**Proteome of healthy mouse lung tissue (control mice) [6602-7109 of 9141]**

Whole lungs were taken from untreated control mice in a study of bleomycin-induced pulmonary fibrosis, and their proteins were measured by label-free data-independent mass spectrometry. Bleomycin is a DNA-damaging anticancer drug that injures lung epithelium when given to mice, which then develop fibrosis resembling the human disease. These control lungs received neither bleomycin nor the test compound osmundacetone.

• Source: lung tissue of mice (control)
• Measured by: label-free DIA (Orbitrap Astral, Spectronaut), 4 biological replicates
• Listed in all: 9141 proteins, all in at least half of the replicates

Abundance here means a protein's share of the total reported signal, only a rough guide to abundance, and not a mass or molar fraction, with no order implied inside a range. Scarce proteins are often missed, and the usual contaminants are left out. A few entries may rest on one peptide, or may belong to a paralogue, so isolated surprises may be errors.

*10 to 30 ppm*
Acox2; Ankrd54; Arfip2; Arhgap26; Bnip3; C1qtnf5; Cdk18; Cmip; Cps1; Dclk1; Dnajb14.
Entpd4; Exosc5; Fbn2; Fbxo30; Hacl1; Hao2; Imp3; Impa2; Lias; Med17; Med27.
Mef2d; Mfsd3; Mrpl28; Mrpl50; Mtmr14; Nle1; Nsmce1; Ig heavy chain V region MOPC 141 (P01819); Plekhh1; UPF0235 protein C15orf40 homolog (Q9CRC3); Qrsl1.
Rbpj; Rccd1; Rttn; Runx3; Sema6a; Slc35a3; Slc39a14; Slc43a2; Smyd3; Tfeb; Timmdc1.
Tmem62; Tnfaip8l2; Tnip2; Ulk1; Vangl2; Wipi1; Zmynd10; Znf622.

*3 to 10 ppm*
Aagab; Abca8a; Abhd13; Abitram; Acsl3; Acsl6; Adarb1; Adgra2; Adgrg1; Adgrg3; Aif1; Akap7; Alkbh3; Alox15; Amn1; Amy2a5; Anapc7; Angel2; Aox2; Ap4s1; Ap5m1; Ap5s1; Aph1a; Arg2; Arl13b; Asb1; Ascc1; Asxl2; Atg13; Atm.
Atn1; Atp13a3; Atp13a4; Atrn; Atxn1; B4galt4; Bfar; Bmal1; Bmp3; Bmp5; Ca13; Caap1; Calhm3; Calhm5; Camlg; Capsl; Card10; Card11; Castor2; Cav3; Ccdc102a; Ccdc86; Ccdc91; Ccn1; Ccn5; Ccpg1; Ccrl2; Ccsap; Cd79a; Cd84.
Cdc27; Cdc37l1; Cdcp1; Cdyl2; Cenpc; Cep104; Cep250; Cfap418; Cfap52; Chl1; Churc1; Cic; Clec11a; Clstn1; Cmtm7; Cnot4; Cnot8; Cog3; Col28a1; Coq6; Cox15; Cpeb4; Cptp; Crlf1; Cry1; Ctc1; Ctsk; Cybrd1; Cyp21; Cyp51a1.
Cyp7b1; Dapk1; Dcp1a; Dcp2; Dctpp1; Dcun1d4; Ddx20; Ddx55; Ddx56; Dennd1b; Dennd5b; Desi1; Dffb; Dgkq; Dmxl2; Dnah12; Dnai1; Dok2; Dok3; Dph2; Dusp12; Dxo; Dzip1l; Edem3; Efhc1; Ehbp1; Eif1b; Eif5a2; Emid1; Enkur.
Entrep1; Ep300; Ercc1; Ercc2; Ercc3; Eva1b; Eva1c; Evi2b; Exosc9; Fads2; Fam3a; Fam50a; Fam76b; Fat4; Fbxl15; Fcgr1; Fdx2; Fhl2; Fpr2; Frmd6; Frs2; Galnt4; Gatc; Gemin2; Glmn; Gmeb1; Gnb5; Gpat4; Gpc1; Gpcpd1.
Gprc5b; Gramd4; Grb10; Grb7; Grpel2; Gtf2a2; Gtf2e1; Gtf2e2; Gtf2f1; Gtf2h2; Guf1; Habp4; Haus3; Hebp1; Heph; Herpud1; Higd1a; Hltf; Hook1; Hoxa5; Hpcal4; Hps1; Hps6; Ift27; Ift52; Igfbp3; Igfbp5; Il1rn; Il33; Ing1.
Ino80; Ints6; Irf9; Isg20l2; Islr; Itgb7; Jade2; Jmjd6; Jmjd7; Katnb1; Kcnab2; Kdm1b; Kdm3a; Kdm5a; Kel; Khdc4; Kin; Klhdc4; Klhl41; Kmt2b; Kptn; Ldaf1; Leng8; Lepr; Lhpp; Lin54; Llph; Lmod2; Lpin3; Lrrc45.
Lrrc8d; Lyar; Maf1; Magix; Map1a; Map2k7; Map3k3; Matn4; Mbnl2; Med15; Med20; Meis1; Mettl1; Mettl16; Micos10; Micu3; Mid1; Mid2; Mitf; Mllt3; Mlst8; Mmtag2; Mon1a; Mpg; Mphosph8; Mrpl21; Mrpl24; Mrpl32; Mrps2; Msl1.
Muc4; Mul1; Mycbpap; Mzt1; Mzt2; N4bp3; Nanp; Nemp1; Nfatc2ip; Nhsl3; Nob1; Nop53; Nrcam; Ntan1; Ntn3; Ntrk2; Nufip2; Nvl; Ophn1; Optn; Orai1; Orc4; Osbpl3; Otub2; P3h3; P3h4; Pacc1; Pank3; Paqr4; Paqr7.
Parp10; Pbk; Pbx3; Pcdh12; Pcdh18; Pcgf2; Pde1b; Pex16; Pfn3; Pgap4; Phf14; Phlpp1; Phrf1; Pja2; Pknox1; Pknox2; Plekhg5; Plekhm1; Pnpla2; Pold2; Pold3; Pole3; Polr3b; Pom121; Popdc2; Pphln1; Ppm1h; Ppp1r13l; Ppp1r1b; Ppp2r3d.
Prmt6; Prom1; Prpf40b; Prr5l; Prss23; Prxl2c; Psd4; Ptpro; Pus1; Pxmp2; Uncharacterized protein KIAA0930 homolog (Q3UE31); Rabl2; Radil; Ralgps2; Rassf3; Rassf7; Raver2; Rbm24; Rc3h1; Rcbtb2; Rcl1; Rere; Retnla; Rffl; Rft1; Rgl1; Rgp1; Rhpn2; Ric1; Riok3.
Rmnd5a; Rnaseh2b; Rnf11; Rnpc3; Rpf2; Rpgrip1l; Rpp38; Rps6kb2; Rrad; Rrp1b; Rsl24d1; Rsrp1; S100a14; Samd4b; Sars2; Saxo2; Scaf4; Scnn1g; Sdf4; Sdk1; Sema4c; Sema7a; Serinc1; Serpinb5; Shisa4; Sirt1; Skap2; Slc10a7; Slc25a16; Slc25a45.
Slc25a46; Slc26a2; Slc29a3; Slc30a5; Slc35a2; Slc36a2; Slc38a7; Slc46a3; Slc49a4; Slc6a9; Slc7a7; Slfn1; Snx13; Snx29; Sox7; Spg7; Spns2; Spon2; Stk11; Ston2; Stxbp4; Suds3; Sufu; Sugp1; Suz12; Synpo2l; Tarbp2; Tbc1d24; Tbl1x; Tead3.
Telo2; Ten1; Terf2ip; Tfpi; Thbs2; Tlr2; Tlr4; Tmem102; Tmem140; Tmem161a; Tmem184b; Tmem223; Tmem263; Tmem59; Tor4a; Tpst2; Traf3ip1; Traf5; Trarg1; Tril; Trim21; Trim33; Trip4; Trnau1ap; Trpm7; Tsc22d3; Tsen15; Tsen2; Tspan2; Tstd3.
Ttc28; Ttc39a; Ttc7a; Tti2; Tubgcp6; Tusc2; Txnrd3; Ulk3; Ulk4; Unc45b; Uqcc2; Usf1; Usp16; Usp37; Usp54; Utp6; Vipr2; Vps54; Vwa1; Wdr74; Wdr83; Wrnip1; Wtap; Xylb; Yap1; Yif1a; Ythdf1; Zbtb7a; Zfhx3; Zfp62.
Znf143; Znf511; Znf524; Znf800; Znf865; Zyg11b.